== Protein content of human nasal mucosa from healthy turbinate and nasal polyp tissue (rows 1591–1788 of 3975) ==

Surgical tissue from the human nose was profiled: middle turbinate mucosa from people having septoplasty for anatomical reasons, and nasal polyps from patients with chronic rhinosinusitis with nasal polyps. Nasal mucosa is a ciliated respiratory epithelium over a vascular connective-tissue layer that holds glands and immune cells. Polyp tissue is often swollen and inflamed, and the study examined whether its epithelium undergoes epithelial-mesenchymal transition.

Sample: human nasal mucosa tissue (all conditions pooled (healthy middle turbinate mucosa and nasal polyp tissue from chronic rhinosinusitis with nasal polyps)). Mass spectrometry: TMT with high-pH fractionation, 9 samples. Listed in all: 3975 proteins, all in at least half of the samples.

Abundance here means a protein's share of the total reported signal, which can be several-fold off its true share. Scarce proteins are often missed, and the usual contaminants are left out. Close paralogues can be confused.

Double-strand-break repair protein rad21 homolog (RAD21) [O60216]: 0.016%; Interleukin enhancer-binding factor 2 (ILF2) [Q12905]: 0.016%; RNA cytidine acetyltransferase (NAT10) [Q9H0A0]: 0.016%; KIF-binding protein (KIFBP) [Q96EK5]: 0.016%; Glycine amidinotransferase, mitochondrial (GATM) [P50440]: 0.016%; Eukaryotic translation initiation factor 3 subunit H (EIF3H) [O15372]: 0.016%; Dual specificity protein phosphatase 3 (DUSP3) [P51452]: 0.016%; Serine/arginine-rich splicing factor 9 (SRSF9) [Q13242]: 0.016%; Neurofilament light polypeptide (NEFL) [P07196]: 0.016%; Diablo IAP-binding mitochondrial protein (DIABLO) [Q9NR28]: 0.016%; Insulin-like growth factor-binding protein 7 (IGFBP7) [Q16270]: 0.016%; Ras-related protein Rab-8B (RAB8B) [Q92930]: 0.016%; Disabled homolog 2 (DAB2) [P98082]: 0.016%; Isobutyryl-CoA dehydrogenase, mitochondrial (ACAD8) [Q9UKU7]: 0.016%; Annexin A8-like protein 1 (ANXA8L1) [Q5VT79]: 0.016%; V-type proton ATPase subunit d 1 (ATP6V0D1) [P61421]: 0.016%; Ubiquitin-like domain-containing CTD phosphatase 1 (UBLCP1) [Q8WVY7]: 0.016%; Proteasome subunit beta type-9 (PSMB9) [P28065]: 0.016%.
Cystatin-C (CST3) [P01034]: 0.016%; PDZ and LIM domain protein 2 (PDLIM2) [Q96JY6]: 0.016%; ADP-ribosylation factor-like protein 15 (ARL15) [Q9NXU5]: 0.016%; Plasmalemma vesicle-associated protein (PLVAP) [Q9BX97]: 0.016%; D-aminoacyl-tRNA deacylase 1 (DTD1) [Q8TEA8]: 0.016%; Oxidation resistance protein 1 (OXR1) [Q8N573]: 0.016%; Glutaredoxin-3 (GLRX3) [O76003]: 0.016%; Ras-related protein Rab-21 (RAB21) [Q9UL25]: 0.016%; Cyclin-G-associated kinase (GAK) [O14976]: 0.016%; Band 4.1-like protein 1 (EPB41L1) [Q9H4G0]: 0.016%; Heat shock 70 kDa protein 12B (HSPA12B) [Q96MM6]: 0.016%; STE20/SPS1-related proline-alanine-rich protein kinase (STK39) [Q9UEW8]: 0.016%; Protein FAM83H (FAM83H) [Q6ZRV2]: 0.016%; Podocalyxin (PODXL) [O00592]: 0.016%; Myb-binding protein 1A (MYBBP1A) [Q9BQG0]: 0.016%; Mitochondrial antiviral-signaling protein (MAVS) [Q7Z434]: 0.016%; Peptidyl-prolyl cis-trans isomerase FKBP3 (FKBP3) [Q00688]: 0.016%; Choline transporter-like protein 2 (SLC44A2) [Q8IWA5]: 0.016%.
Glutamine synthetase (GLUL) [P15104]: 0.016%; Basigin (BSG) [P35613]: 0.016%; Adapter SH3BGRL (SH3BGRL) [O75368]: 0.016%; Conserved oligomeric Golgi complex subunit 6 (COG6) [Q9Y2V7]: 0.016%; Epidermal growth factor receptor kinase substrate 8-like protein 2 (EPS8L2) [Q9H6S3]: 0.016%; U4/U6 small nuclear ribonucleoprotein Prp3 (PRPF3) [O43395]: 0.016%; Kallistatin (SERPINA4) [P29622]: 0.016%; Protein phosphatase 3 catalytic subunit alpha (PPP3CA) [Q08209]: 0.016%; Protein diaphanous homolog 2 (DIAPH2) [O60879]: 0.016%; Cytochrome P450 20A1 (CYP20A1) [Q6UW02]: 0.016%; Ras-related GTP-binding protein C (RRAGC) [Q9HB90]: 0.016%; Ras-related protein Rab-12 (RAB12) [Q6IQ22]: 0.016%; Ubiquitin-conjugating enzyme E2 variant 2 (UBE2V2) [Q15819]: 0.016%; Drebrin-like protein (DBNL) [Q9UJU6]: 0.016%; DNA-directed RNA polymerase II subunit RPB2 (POLR2B) [P30876]: 0.016%; Alpha-soluble NSF attachment protein (NAPA) [P54920]: 0.015%; Heterogeneous nuclear ribonucleoprotein A0 (HNRNPA0) [Q13151]: 0.015%; Eukaryotic translation initiation factor 5B (EIF5B) [O60841]: 0.015%.
Endoplasmic reticulum aminopeptidase 2 (ERAP2) [Q6P179]: 0.015%; AP-2 complex subunit alpha-2 (AP2A2) [O94973]: 0.015%; Fatty acid-binding protein 5 (FABP5) [Q01469]: 0.015%; Erlin-1 (ERLIN1) [O75477]: 0.015%; Galectin-3-binding protein (LGALS3BP) [Q08380]: 0.015%; CD59 glycoprotein (CD59) [P13987]: 0.015%; RNA-binding protein FXR1 (FXR1) [P51114]: 0.015%; Elongation factor Ts, mitochondrial (TSFM) [P43897]: 0.015%; Heat shock 70 kDa protein 4L (HSPA4L) [O95757]: 0.015%; Complex I assembly factor ACAD9, mitochondrial (ACAD9) [Q9H845]: 0.015%; Calcium homeostasis endoplasmic reticulum protein (CHERP) [Q8IWX8]: 0.015%; Stromal cell-derived factor 2-like protein 1 (SDF2L1) [Q9HCN8]: 0.015%; CD63 antigen (CD63) [P08962]: 0.015%; Actin-binding protein WASF2 (WASF2) [Q9Y6W5]: 0.015%; Geranylgeranyl transferase type-2 subunit alpha (RABGGTA) [Q92696]: 0.015%; S-phase kinase-associated protein 1 (SKP1) [P63208]: 0.015%; Mitochondrial disaggregase (CLPB) [Q9H078]: 0.015%; Lipolysis-stimulated lipoprotein receptor (LSR) [Q86X29]: 0.015%.
Carboxymethylenebutenolidase homolog (CMBL) [Q96DG6]: 0.015%; Prostacyclin synthase (PTGIS) [Q16647]: 0.015%; GTP-binding protein 4 (GTPBP4) [Q9BZE4]: 0.015%; Hydroxyacylglutathione hydrolase, mitochondrial (HAGH) [Q16775]: 0.015%; HLA class II histocompatibility antigen gamma chain (CD74) [P04233]: 0.015%; MOB kinase activator 1B (MOB1B) [Q7L9L4]: 0.015%; Proteasome activator complex subunit 3 (PSME3) [P61289]: 0.015%; CDP-diacylglycerol--inositol 3-phosphatidyltransferase (CDIPT) [O14735]: 0.015%; Epsin-1 (EPN1) [Q9Y6I3]: 0.015%; Serine/threonine-protein phosphatase 2A 56 kDa regulatory subunit alpha isoform (PPP2R5A) [Q15172]: 0.015%; LanC-like protein 2 (LANCL2) [Q9NS86]: 0.015%; Sphingomyelin phosphodiesterase 4 (SMPD4) [Q9NXE4]: 0.015%; Cdc42-interacting protein 4 (TRIP10) [Q15642]: 0.015%; Enoyl-CoA delta isomerase 1, mitochondrial (ECI1) [P42126]: 0.015%; Plasma kallikrein (KLKB1) [P03952]: 0.015%; Protein kinase C alpha type (PRKCA) [P17252]: 0.015%; Large ribosomal subunit protein bL19m (MRPL19) [P49406]: 0.015%; Platelet glycoprotein 4 (CD36) [P16671]: 0.015%.
Ral GTPase-activating protein subunit beta (RALGAPB) [Q86X10]: 0.015%; Probable carboxypeptidase X1 (CPXM1) [Q96SM3]: 0.015%; Chitobiosyldiphosphodolichol beta-mannosyltransferase (ALG1) [Q9BT22]: 0.015%; Target of Nesh-SH3 (ABI3BP) [Q7Z7G0]: 0.015%; GPI-anchor transamidase component PIGT (PIGT) [Q969N2]: 0.015%; CD2-associated protein (CD2AP) [Q9Y5K6]: 0.015%; Ras-related protein Rab-27A (RAB27A) [P51159]: 0.015%; ATP synthase peripheral stalk subunit F6, mitochondrial (ATP5PF) [P18859]: 0.015%; Guanine nucleotide-binding protein G(I)/G(S)/G(O) subunit gamma-5 (GNG5) [P63218]: 0.015%; Mitotic checkpoint protein BUB3 (BUB3) [O43684]: 0.015%; Transmembrane protein 11, mitochondrial (TMEM11) [P17152]: 0.015%; Transcription factor AP-2-delta (TFAP2D) [Q7Z6R9]: 0.015%; Kinesin-1 heavy chain (KIF5B) [P33176]: 0.015%; Heme-binding protein 2 (HEBP2) [Q9Y5Z4]: 0.015%; Eukaryotic translation initiation factor 3 subunit J (EIF3J) [O75822]: 0.015%; Proteasome subunit beta type-3 (PSMB3) [P49720]: 0.015%; ATP synthase F(0) complex subunit j, mitochondrial (ATP5MJ) [P56378]: 0.015%; Protein kinase C and casein kinase substrate in neurons protein 3 (PACSIN3) [Q9UKS6]: 0.015%.
Signal recognition particle subunit SRP54 (SRP54) [P61011]: 0.015%; Trafficking protein particle complex subunit 8 (TRAPPC8) [Q9Y2L5]: 0.015%; Bcl-2-like protein 13 (BCL2L13) [Q9BXK5]: 0.015%; Diacylglycerol kinase alpha (DGKA) [P23743]: 0.015%; Protein phosphatase 1 regulatory subunit 7 (PPP1R7) [Q15435]: 0.015%; Single-stranded DNA-binding protein, mitochondrial (SSBP1) [Q04837]: 0.015%; Vacuolar protein-sorting-associated protein 36 (VPS36) [Q86VN1]: 0.015%; Adenosine 5'-monophosphoramidase HINT2 (HINT2) [Q9BX68]: 0.015%; Choline-phosphate cytidylyltransferase A (PCYT1A) [P49585]: 0.015%; Nardilysin (NRDC) [O43847]: 0.015%; Angiotensinogen (AGT) [P01019]: 0.015%; Shiftless antiviral inhibitor of ribosomal frameshifting protein (SHFL) [Q9NUL5]: 0.015%; Dynactin subunit 4 (DCTN4) [Q9UJW0]: 0.015%; Synaptopodin (SYNPO) [Q8N3V7]: 0.015%; Cleavage and polyadenylation specificity factor subunit 1 (CPSF1) [Q10570]: 0.015%; GRIP and coiled-coil domain-containing protein 2 (GCC2) [Q8IWJ2]: 0.015%; Ran GTPase-activating protein 1 (RANGAP1) [P46060]: 0.015%; Thymosin beta-10 (TMSB10) [P63313]: 0.015%.
Paraspeckle component 1 (PSPC1) [Q8WXF1]: 0.015%; AP-1 complex subunit mu-1 (AP1M1) [Q9BXS5]: 0.015%; 14 kDa phosphohistidine phosphatase (PHPT1) [Q9NRX4]: 0.015%; Casein kinase II subunit beta (CSNK2B) [P67870]: 0.015%; Reticulon-3 (RTN3) [O95197]: 0.015%; TOM1-like protein 2 (TOM1L2) [Q6ZVM7]: 0.015%; PCI domain-containing protein 2 (PCID2) [Q5JVF3]: 0.015%; Ubiquitin-like modifier-activating enzyme 7 (UBA7) [P41226]: 0.015%; Caveolae-associated protein 2 (CAVIN2) [O95810]: 0.015%; Vacuolar protein sorting-associated protein 33A (VPS33A) [Q96AX1]: 0.015%; Transmembrane protein 245 (TMEM245) [Q9H330]: 0.015%; Dual specificity tyrosine-phosphorylation-regulated kinase 1B (DYRK1B) [Q9Y463]: 0.015%; Adenosine 5'-monophosphoramidase HINT1 (HINT1) [P49773]: 0.014%; Malignant T-cell-amplified sequence 1 (MCTS1) [Q9ULC4]: 0.014%; Trefoil factor 3 (TFF3) [Q07654]: 0.014%; Lysophospholipase-like protein 1 (LYPLAL1) [Q5VWZ2]: 0.014%; E3 ubiquitin-protein ligase DTX3L (DTX3L) [Q8TDB6]: 0.014%; Protein LEG1 homolog (LEG1) [Q6P5S2]: 0.014%.
Ubiquitin-fold modifier 1 (UFM1) [P61960]: 0.014%; PDZ and LIM domain protein 4 (PDLIM4) [P50479]: 0.014%; 5'-AMP-activated protein kinase subunit gamma-1 (PRKAG1) [P54619]: 0.014%; Glucose 1,6-bisphosphate synthase (PGM2L1) [Q6PCE3]: 0.014%; Importin-5 (IPO5) [O00410]: 0.014%; Intraflagellar transport protein 140 homolog (IFT140) [Q96RY7]: 0.014%; Charged multivesicular body protein 4b (CHMP4B) [Q9H444]: 0.014%; Leucine carboxyl methyltransferase 1 (LCMT1) [Q9UIC8]: 0.014%; MAM domain-containing protein 2 (MAMDC2) [Q7Z304]: 0.014%; Chromobox protein homolog 3 (CBX3) [Q13185]: 0.014%; Glycolipid transfer protein (GLTP) [Q9NZD2]: 0.014%; Core-binding factor subunit beta (CBFB) [Q13951]: 0.014%; Peptidylprolyl isomerase domain and WD repeat-containing protein 1 (PPWD1) [Q96BP3]: 0.014%; Cyclin-dependent kinase 11A (CDK11A) [Q9UQ88]: 0.014%; Prothymosin alpha (PTMA) [P06454]: 0.014%; Glucosamine-6-phosphate deaminase 1 (GNPDA1) [P46926]: 0.014%; PRA1 family protein 3 (ARL6IP5) [O75915]: 0.014%; Protein polybromo-1 (PBRM1) [Q86U86]: 0.014%.
Ubiquitin carboxyl-terminal hydrolase 24 (USP24) [Q9UPU5]: 0.014%; Serine protease HTRA1 (HTRA1) [Q92743]: 0.014%; Mitochondrial import inner membrane translocase subunit TIM14 (DNAJC19) [Q96DA6]: 0.014%; [Pyruvate dehydrogenase [acetyl-transferring]]-phosphatase 1, mitochondrial (PDP1) [Q9P0J1]: 0.014%; TSC22 domain family protein 4 (TSC22D4) [Q9Y3Q8]: 0.014%; 2',5'-phosphodiesterase 12 (PDE12) [Q6L8Q7]: 0.014%; U2 small nuclear ribonucleoprotein A' (SNRPA1) [P09661]: 0.014%; Phosphatidylinositol transfer protein alpha isoform (PITPNA) [Q00169]: 0.014%; Small acidic protein (SMAP) [O00193]: 0.014%; Complement factor I (CFI) [P05156]: 0.014%; Protein Red (IK) [Q13123]: 0.014%; NPC intracellular cholesterol transporter 2 (NPC2) [P61916]: 0.014%; Procollagen galactosyltransferase 1 (COLGALT1) [Q8NBJ5]: 0.014%; Glutaryl-CoA dehydrogenase, mitochondrial (GCDH) [Q92947]: 0.014%; Multifunctional protein CAD (CAD) [P27708]: 0.014%; NmrA-like family domain-containing protein 1 (NMRAL1) [Q9HBL8]: 0.014%; Galactose-1-phosphate uridylyltransferase (GALT) [P07902]: 0.014%; Cystatin-B (CSTB) [P04080]: 0.014%.
ATPase GET3 (GET3) [O43681]: 0.014%; Nucleosome assembly protein 1-like 1 (NAP1L1) [P55209]: 0.014%; Hypoxanthine-guanine phosphoribosyltransferase (HPRT1) [P00492]: 0.014%; Protein scribble homolog (SCRIB) [Q14160]: 0.014%; Cysteine-rich protein 2 (CRIP2) [P52943]: 0.014%; Antiviral innate immune response effector IFIT1 (IFIT1) [P09914]: 0.014%; Hippocalcin-like protein 1 (HPCAL1) [P37235]: 0.014%; Zinc finger CCCH domain-containing protein 11A (ZC3H11A) [O75152]: 0.014%; NADH dehydrogenase [ubiquinone] 1 beta subcomplex subunit 9 (NDUFB9) [Q9Y6M9]: 0.014%; Thioredoxin reductase 2, mitochondrial (TXNRD2) [Q9NNW7]: 0.014%; Cdc42 effector protein 4 (CDC42EP4) [Q9H3Q1]: 0.014%; Mitochondrial carnitine/acylcarnitine carrier protein (SLC25A20) [O43772]: 0.014%; Glutaminyl-peptide cyclotransferase-like protein (QPCTL) [Q9NXS2]: 0.014%; Sodium/potassium-transporting ATPase subunit alpha-2 (ATP1A2) [P50993]: 0.014%; Calcium/calmodulin-dependent protein kinase type II subunit gamma (CAMK2G) [Q13555]: 0.014%; Lysosomal protective protein (CTSA) [P10619]: 0.014%; Serine palmitoyltransferase 2 (SPTLC2) [O15270]: 0.014%; Nuclear factor NF-kappa-B p100 subunit (NFKB2) [Q00653]: 0.014%.